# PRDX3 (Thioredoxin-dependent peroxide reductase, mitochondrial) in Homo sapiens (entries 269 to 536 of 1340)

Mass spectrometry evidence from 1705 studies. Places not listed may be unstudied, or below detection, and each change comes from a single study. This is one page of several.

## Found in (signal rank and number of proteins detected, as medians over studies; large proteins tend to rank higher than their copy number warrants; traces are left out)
• placenta [rank 120 of 1600 (3 studies, 55 to 200)]
• SKM-1 cells [rank 240 of 6000 (1 study)]
• vertebral bone [rank 59 of 360 (1 study)]
• BLM cells [rank 280 of 7700 (1 study)]
• subcutaneous adipose tissue [rank 170 of 3100 (4 studies, 110 to 280)]
• cultured breast cell line [rank 260 of 6900 (1 study)]
• brain capillary [rank 62 of 390 (1 study)]
• SKOV3-IP1 cells [rank 250 of 6300 (1 study)]
• A431 cells [rank 250 of 6200 (4 studies, 220 to 400)]
• intestinal epithelial cell monolayers [rank 230 of 5500 (1 study)]
• 293T cells [rank 230 of 5400 (2 studies, 140 to 320)]
• A375 cells [rank 240 of 5600 (16 studies, middle half 200 to 360)]
• exocrine pancreas parenchyma [rank 160 of 2500 (1 study)]
• myotubes [rank 160 of 2500 (3 studies, 120 to 260)]
• KM12SM cells [rank 260 of 6700 (1 study)]
• rectal cancer [rank 200 of 4000 (1 study)]
• motor cortex [rank 180 of 3000 (1 study)]
• dental pulp stem cells [rank 220 of 4400 (1 study)]
• THP-1 cells [rank 220 of 4400 (20 studies, middle half 130 to 280)]
• CD34+ bone marrow cells [rank 210 of 4100 (1 study)]
• left ventricle myocardium [rank 170 of 2700 (3 studies, 32 to 170)]
• placental villi (Homo sapiens with Zika virus) [rank 190 of 3200 (1 study)]
• SK-MEL-147 cells [rank 300 of 8000 (1 study)]
• MOLM-13 cells [rank 230 of 4800 (4 studies, 130 to 340)]
• telencephalic organoids [rank 260 of 5900 (1 study)]
• HL-60 cells [rank 230 of 4600 (6 studies, 75 to 1600)]
• A375R cells [rank 250 of 5600 (1 study)]
• bone marrow plasma cells [rank 240 of 4900 (2 studies, 100 to 370)]
• olfactory neuroepithelial cells [rank 180 of 2900 (1 study)]
• colorectal tumor [rank 220 of 4000 (5 studies, 160 to 260)]
• Jurkat cells [rank 240 of 5000 (20 studies, middle half 200 to 360)]
• type 1 skeletal muscle fibers [rank 150 of 1900 (1 study)]
• fibroblasts [rank 260 of 5700 (6 studies, 190 to 2600)]
• MCF7 and T47D cells [rank 300 of 7400 (1 study)]
• vertebra bone marrow [rank 250 of 5400 (1 study)]
• CFPAC-1 cells [rank 160 of 2200 (2 studies, 130 to 190)]
• cancer-associated fibroblasts [rank 280 of 6700 (2 studies, 240 to 320)]
• gastric tumor stroma [rank 140 of 1500 (1 study)]
• brainstem [rank 220 of 4000 (1 study)]
• HMEC-1 cells [rank 200 of 3300 (1 study)]
• substantia nigra [rank 200 of 3200 (4 studies, 96 to 200)]
• mature monocyte-derived dendritic cells (Homo sapiens with human herpesvirus 1) [rank 210 of 3800 (1 study)]
• kidney cortex [rank 190 of 3100 (3 studies, 48 to 260)]
• skeletal muscle [rank 160 of 2100 (17 studies, middle half 100 to 210)]
• kidney tubular epithelial cells [rank 330 of 9200 (1 study)]
• cytotrophoblast progenitor cells [rank 190 of 2900 (1 study)]
• KGN cells [rank 220 of 4100 (3 studies, 160 to 250)]
• LOUCY cells [rank 210 of 3600 (1 study)]
• ALL-SIL cells [rank 200 of 3300 (1 study)]
• SNU-387 cells [rank 280 of 6300 (2 studies, 220 to 340)]
• SK-N-SH cells (Homo sapiens with West Nile virus) [rank 200 of 3200 (1 study)]
• astrocytes (Homo sapiens with Severe acute respiratory syndrome coronavirus 2) [rank 260 of 5600 (1 study)]
• intrahepatic cholangiocarcinoma cell lines [rank 180 of 2700 (1 study)]
• RPMI-8226 cells [rank 250 of 4900 (3 studies, 220 to 1100)]
• brain [rank 220 of 3800 (7 studies, 46 to 320)]
• iPSC-derived midbrain dopaminergic neurons [rank 290 of 6800 (2 studies, 200 to 380)]
• iPSC-derived midbrain progenitor cells [rank 290 of 6700 (1 study)]
• OCI-AML3 cells [rank 240 of 4300 (3 studies, 230 to 240)]
• A431/CCKBR cells [rank 210 of 3500 (1 study)]
• colorectal cancer organoids [rank 240 of 4600 (4 studies, 170 to 330)]
• PL-21 cells [rank 270 of 5700 (1 study)]
• A549 cells [rank 280 of 6200 (33 studies, middle half 200 to 610)]
• U251 cells [rank 260 of 5400 (3 studies, 250 to 360)]
• HAP1 cells [rank 300 of 7000 (12 studies, middle half 240 to 630)]
• ACH-3P cells [rank 180 of 2600 (1 study)]
• MM.1S cells [rank 270 of 5600 (8 studies, middle half 160 to 660)]
• monocyte-derived dendritic cells [rank 170 of 2100 (1 study)]
• hepatocytes [rank 220 of 3500 (7 studies, 43 to 410)]
• Huh1 cells [rank 280 of 5900 (2 studies, 220 to 340)]
• HFF-1 cells (Homo sapiens with Human betaherpesvirus 5) [rank 260 of 5100 (1 study)]
• RCC4 cells [rank 290 of 6300 (1 study)]
• OCI-AML5 cells [rank 280 of 5900 (1 study)]
• A549 cells (Homo sapiens with Influenza B virus) [rank 270 of 5300 (1 study)]
• SUIT-2 cells [rank 180 of 2300 (2 studies, 150 to 200)]
• cultured cancer cells [rank 340 of 8300 (1 study)]
• triple-negative breast cancer cells [rank 180 of 2300 (1 study)]
• EA.hy926 cells [rank 330 of 7900 (2 studies, 320 to 340)]
• LNCaP AI cells [rank 310 of 6700 (1 study)]
• RMG-1 cells [rank 190 of 2500 (1 study)]
• liver endothelial cells [rank 340 of 8400 (1 study)]
• cerebral cortex [rank 250 of 4600 (6 studies, 120 to 450)]
• trigeminal ganglion [rank 180 of 2300 (1 study)]
• feces (microbial community with Homo sapiens) [rank 150 of 1600 (1 study)]
• thyroid [rank 170 of 1900 (3 studies, 89 to 300)]
• SH-SY5Y cells [rank 320 of 7100 (16 studies, middle half 210 to 680)]
• iPSC-derived macrophages [rank 250 of 4500 (4 studies, 72 to 490)]
• U1 cells (Homo sapiens with Human immunodeficiency virus 1) [rank 300 of 6400 (1 study)]
• PANC-1 and stellate cell co-culture [rank 180 of 2200 (1 study)]
• placental villi [rank 220 of 3200 (1 study)]
• brain endothelial cells [rank 350 of 8500 (1 study)]
• gingival fibroblasts (Homo sapiens with Human alphaherpesvirus 1) [rank 270 of 5200 (1 study)]
• LS1034 cells [rank 340 of 7900 (1 study)]
• HFF-1 cells [rank 260 of 4700 (4 studies, 150 to 480)]
• KM12C cells [rank 320 of 6800 (1 study)]
• cardiac endothelial cells [rank 350 of 8400 (1 study)]
• EGI-1 cells [rank 290 of 5800 (1 study)]
• SD-1 cells [rank 290 of 5700 (1 study)]
• RS4;11 cells [rank 290 of 5800 (1 study)]
• tumor pericytes [rank 290 of 5600 (1 study)]
• urinary bladder [rank 210 of 3100 (2 studies, 190 to 240)]
• naive T cells [rank 280 of 5400 (1 study)]
• SK-OV-3 cells [rank 230 of 3400 (6 studies, 120 to 630)]
• dermal fibroblasts [rank 280 of 5300 (10 studies, middle half 180 to 380)]
• lung tumor [rank 270 of 4700 (5 studies, 190 to 680)]
• lung endothelial cells [rank 360 of 8500 (1 study)]
• KARPAS-45 cells [rank 230 of 3400 (1 study)]
• kidney endothelial cells [rank 360 of 8500 (1 study)]
• VL-17A cells [rank 310 of 6100 (1 study)]
• THP-1 macrophages [rank 220 of 3200 (11 studies, middle half 150 to 390)]
• Caco-2 cells [rank 270 of 4500 (7 studies, 84 to 430)]
• QBI-293 cells [rank 330 of 7000 (1 study)]
• cerebellum [rank 240 of 3700 (5 studies, 120 to 460)]
• HEL cells [rank 300 of 5500 (1 study)]
• HepAD38 cells [rank 260 of 4400 (1 study)]
• HPAF-II cells [rank 210 of 2700 (3 studies, 120 to 340)]
• ovarian tumor [rank 340 of 7300 (3 studies, 270 to 360)]
• ovarian clear cell carcinoma cells [rank 320 of 6100 (1 study)]
• B cells [rank 220 of 2900 (3 studies, 93 to 2400)]
• Hs 766T cells [rank 200 of 2400 (2 studies, 120 to 280)]
• PEER cells [rank 240 of 3400 (1 study)]
• UMRC-2 cells [rank 200 of 2400 (1 study)]
• liver spheroids [rank 250 of 3700 (2 studies, 210 to 290)]
• coronary artery endothelial cells [rank 260 of 3900 (4 studies, 99 to 730)]
• kidney tubulointerstitium [rank 340 of 6800 (1 study)]
• blood outgrowth endothelial cells [rank 380 of 8300 (1 study)]
• HPB-ALL cells [rank 240 of 3200 (1 study)]
• pancreatic cancer cells [rank 330 of 6300 (3 studies, 170 to 350)]
• skin fibroblasts [rank 270 of 4100 (8 studies, middle half 230 to 380)]
• iPSC-derived neuronal cells [rank 370 of 7600 (1 study)]
• hepatic stellate cells [rank 340 of 6400 (1 study)]
• gingival epithelial cells [rank 140 of 1100 (1 study)]
• SK-N-BE(2)-C cells [rank 290 of 4700 (1 study)]
• testicular peritubular cells [rank 210 of 2600 (2 studies, 190 to 240)]
• HUVEC [rank 330 of 6000 (7 studies, 190 to 710)]
• H1944 cells [rank 220 of 2700 (1 study)]
• CD8+ T cells [rank 210 of 2400 (4 studies, 130 to 560)]
• hTERT-BJ-5ta fibroblasts [rank 200 of 2300 (1 study)]
• OCI cells [rank 230 of 2900 (1 study)]
• differentiated neurons [rank 240 of 3200 (1 study)]
• hESC-derived organoids [rank 360 of 7200 (1 study)]
• pancreatic islets [rank 300 of 4700 (3 studies, 52 to 340)]
• UPMM2 cells [rank 240 of 3000 (1 study)]
• AsPC-1 cells [rank 270 of 4000 (3 studies, 95 to 700)]
• neural progenitor cells [rank 330 of 5700 (5 studies, 290 to 360)]
• H4 neuroglioma cells [rank 260 of 3500 (1 study)]
• NIH:OVCAR-3 cells [rank 310 of 4900 (1 study)]
• HSMM-C3 cells [rank 280 of 4100 (1 study)]
• MUTZ-3 cells [rank 280 of 4200 (1 study)]
• high-grade glioma [rank 260 of 3500 (2 studies, 190 to 320)]
• HFF-1 cells (Homo sapiens with Monkeypox virus) [rank 240 of 3000 (1 study)]
• ileum [rank 260 of 3500 (1 study)]
• N/TERT-1 keratinocytes [rank 370 of 6900 (1 study)]
• skull bone marrow [rank 290 of 4300 (1 study)]
• HT-1080 cells [rank 320 of 5000 (5 studies, 240 to 590)]
• SK-N-BE(2) cells [rank 360 of 6600 (2 studies, 350 to 380)]
• patient-derived glioblastoma cells [rank 280 of 4100 (1 study)]
• visceral adipose tissue [rank 210 of 2300 (3 studies, 110 to 260)]
• DLD-1 cells [rank 280 of 3800 (9 studies, middle half 190 to 320)]
• Huh7 cells (Homo sapiens with Severe acute respiratory syndrome coronavirus 2) [rank 350 of 5900 (2 studies, 190 to 500)]
• pelvis bone marrow [rank 330 of 5500 (1 study)]
• HK-2 cells [rank 310 of 4600 (2 studies, 39 to 580)]
• lymph node [rank 200 of 2000 (1 study)]
• K562 cells [rank 350 of 5900 (23 studies, middle half 260 to 670)]
• frontal cortex [rank 270 of 3500 (6 studies, 200 to 480)]
• SW480 and SW620 cells [rank 280 of 3700 (1 study)]
• HD-MB03 cells [rank 300 of 4300 (2 studies, 170 to 430)]
• induced pluripotent stem cells [rank 380 of 7000 (20 studies, middle half 200 to 540)]
• pancreas [rank 310 of 4500 (5 studies, 82 to 350)]
• differentiated neural progenitor cells [rank 350 of 5900 (1 study)]
• synovial membrane [rank 380 of 7000 (1 study)]
• KG-1a cells [rank 360 of 6000 (1 study)]
• ECRF24 cells [rank 270 of 3300 (1 study)]
• Capan-2 cells [rank 230 of 2400 (3 studies, 170 to 250)]
• parietal cortex [rank 280 of 3700 (1 study)]
• QH cells [rank 280 of 3500 (1 study)]
• BT-474 cells [rank 350 of 5800 (4 studies, 180 to 1100)]
• aortic endothelial cells [rank 370 of 6100 (2 studies, 360 to 380)]
• UPMM3 cells [rank 270 of 3200 (1 study)]
• pancreatic tumor [rank 330 of 5100 (4 studies, 260 to 370)]
• Caki-2 cells [rank 210 of 2100 (2 studies, 180 to 250)]
• craniopharyngioma [rank 280 of 3600 (1 study)]
• NCI-H1975 cells [rank 350 of 5500 (2 studies, 190 to 500)]
• brain microvascular endothelial cells [rank 330 of 4900 (5 studies, 220 to 390)]
• SUM159PT cells [rank 350 of 5600 (6 studies, 220 to 560)]
• HUVEC-CS cells [rank 360 of 5900 (1 study)]
• regulatory T cells [rank 260 of 3100 (1 study)]
• cortical organoids [rank 330 of 4800 (5 studies, 110 to 1500)]
• SIG-M5 cells [rank 360 of 5800 (1 study)]
• Ramos cells [rank 320 of 4500 (5 studies, 120 to 380)]
• PC-3 cells [rank 360 of 5800 (10 studies, middle half 310 to 460)]
• dorsolateral prefrontal cortex [rank 250 of 2800 (1 study)]
• skin organoid epidermis [rank 400 of 7100 (1 study)]
• MelJuSo cells [rank 340 of 5000 (2 studies, 200 to 480)]
• 1BR3-hTERT cells [rank 410 of 7400 (1 study)]
• JeKo-1 cells [rank 360 of 5500 (1 study)]
• umbilical vein endothelial cells [rank 310 of 4100 (6 studies, 160 to 610)]
• H1299 cells [rank 410 of 7300 (3 studies, 240 to 450)]
• HEK293T cells (Homo sapiens with Severe acute respiratory syndrome coronavirus 2) [rank 350 of 5200 (1 study)]
• metastatic tumor [rank 220 of 2100 (1 study)]
• glioblastoma [rank 280 of 3400 (8 studies, middle half 230 to 420)]
• articular chondrocytes [rank 300 of 4000 (2 studies, 200 to 400)]
• endometrial stromal cells [rank 170 of 1300 (1 study)]
• H292 cells [rank 200 of 1700 (1 study)]
• podocytes [rank 240 of 2400 (1 study)]
• HPAC cells [rank 240 of 2400 (3 studies, 220 to 880)]
• teratoma [rank 280 of 3400 (1 study)]
• proximal tubular epithelial cells [rank 390 of 6400 (1 study)]
• ARPE-19 cells [rank 400 of 6600 (2 studies, 260 to 530)]
• SK-MEL-239 cells [rank 330 of 4700 (1 study)]
• H1975 cells [rank 270 of 3000 (1 study)]
• circulating osteoprogenitor cells [rank 260 of 2900 (1 study)]
• neuroepithelial stem cells [rank 280 of 3200 (1 study)]
• U2OS cells [rank 340 of 4800 (20 studies, middle half 240 to 450)]
• MIA PaCa-2 cells [rank 350 of 5100 (13 studies, middle half 250 to 420)]
• SW1990 cells [rank 410 of 7000 (1 study)]
• mature scar [rank 190 of 1400 (1 study)]
• MOLT-16 cells [rank 290 of 3400 (1 study)]
• appendix [rank 220 of 2000 (1 study)]
• tubulointerstitium [rank 180 of 1300 (1 study)]
• LN-18 cells [rank 240 of 2300 (1 study)]
• articular cartilage [rank 310 of 3800 (2 studies, 230 to 390)]
• colon mucosa [rank 300 of 3700 (4 studies, 240 to 560)]
• prostate [rank 250 of 2500 (5 studies, 93 to 410)]
• coronary artery smooth muscle cells [rank 300 of 3600 (2 studies, 210 to 390)]
• colon organoids [rank 290 of 3300 (3 studies, 150 to 410)]
• double-positive cells [rank 380 of 5800 (1 study)]
• neurons [rank 380 of 5800 (1 study)]
• MDA-MB-231 cells [rank 330 of 4100 (40 studies, middle half 200 to 490)]
• anus [rank 260 of 2600 (1 study)]
• T cells [rank 290 of 3300 (6 studies, 140 to 1600)]
• HEL92.1.7 cells [rank 390 of 5800 (1 study)]
• colon [rank 340 of 4300 (9 studies, middle half 260 to 710)]
• mammary epithelial and breast cancer cell lines [rank 340 of 4300 (1 study)]
• RPE1 cells [rank 280 of 3000 (6 studies, 130 to 480)]
• H4 cells [rank 370 of 5100 (1 study)]
• MCF10A cells [rank 300 of 3400 (11 studies, middle half 230 to 370)]
• U-937 cells [rank 360 of 4900 (7 studies, 190 to 510)]
• H9 embryonic stem cells [rank 350 of 4600 (1 study)]
• B-ALL cells [rank 220 of 1800 (1 study)]
• organotypic epidermis [rank 420 of 6700 (1 study)]
• NUGC cells [rank 240 of 2200 (1 study)]
• KYSE-270 cells [rank 470 of 8300 (1 study)]
• P12-ICHIKAWA cells [rank 300 of 3300 (1 study)]
• Panc 10.05 cells [rank 380 of 5500 (1 study)]
• cerebral arteries [rank 110 of 430 (1 study)]
• synovial fibroblasts [rank 240 of 2200 (3 studies, 110 to 680)]
• gingival crevicular fluid (Homo sapiens with microbial community) [rank 260 of 2500 (1 study)]
• PeTa cells [rank 320 of 3700 (1 study)]
• nasal epithelium ALI culture (Homo sapiens with Severe acute respiratory syndrome coronavirus 2) [rank 340 of 4300 (1 study)]
• T47D cells [rank 340 of 4300 (8 studies, middle half 260 to 520)]
• nasal epithelium ALI culture [rank 350 of 4300 (1 study)]
• WPMY-1 cells [rank 290 of 3100 (1 study)]
• olfactory bulb [rank 290 of 3000 (2 studies, 210 to 370)]
• chronic lymphocytic leukemia cells [rank 330 of 3800 (3 studies, 310 to 420)]
• muscle-tendon tissue [rank 290 of 3000 (1 study)]
• colon submucosa/wall [rank 290 of 3000 (1 study)]
• SW1463 cells [rank 500 of 8600 (1 study)]
• dermal microvascular endothelial cells [rank 440 of 6700 (2 studies, 120 to 750)]
• hTERT RPE-1 cells [rank 450 of 7100 (3 studies, 210 to 460)]
• embryonic stem cells [rank 450 of 7100 (6 studies, 130 to 1000)]
• pluripotent stem cell-derived neurons [rank 350 of 4100 (1 study)]
• right ventricle myocardium [rank 280 of 2600 (1 study)]
• U-87 MG cells [rank 390 of 5200 (4 studies, 230 to 650)]
• MKL-1 cells (Homo sapiens with Merkel cell polyomavirus) [rank 340 of 3900 (1 study)]
• COR-L24 cells [rank 510 of 8500 (1 study)]
• adipocytes [rank 340 of 3700 (2 studies, 110 to 560)]
• cortex-derived Silk-Ovarioids [rank 130 of 580 (1 study)]
• MCF7 cells [rank 360 of 4100 (38 studies, middle half 200 to 540)]